# Sus scrofa OXSM 3-oxoacyl-[acyl-carrier-protein] synthase, mitochondrial [F1RS43]

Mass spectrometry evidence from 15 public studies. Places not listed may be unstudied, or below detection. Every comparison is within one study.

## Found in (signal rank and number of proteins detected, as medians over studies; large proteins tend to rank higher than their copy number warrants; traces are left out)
  granulosa cells  rank 1200 of 3100 (1 study)
  left atrium  rank 1700 of 5200 (1 study)
  right ventricle  rank 1800 of 5000 (1 study)
  skeletal muscle  rank 1500 of 3000 (1 study)
  right atrium  rank 1900 of 5200 (1 study)
  sperm  rank 1200 of 1700 (1 study)
  liver  rank 1800 of 3700 (2 studies, 960 to 2600)
  jejunum  rank 1800 of 3500 (1 study)
  left ventricle  rank 2100 of 5000 (1 study)
  pituitary gland  rank 2400 of 6400 (1 study)
  pancreatic ductal organoids  rank 2800 of 8300 (1 study)
  distal colon  rank 1800 of 3200 (1 study)
  cerebral cortex  rank 2300 of 4600 (1 study)
  anterior pituitary cells  rank 2900 of 6400 (1 study)
  kidney  rank 2200 of 3300 (1 study)
  pancreas  rank 3200 of 6500 (2 studies, 2500 to 3800)

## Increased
  6 months vs 0 months old, large-body Lijiang pigs, in longissimus dorsi muscle of large-body Lijiang pigs: 1.6-fold (n=3)

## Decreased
  Duchenne muscular dystrophy model (DMD exon 52 deletion) vs wild type, in skeletal muscle (tibialis cranialis) of 3.5-month-old pigs: 1.5-fold (n=3)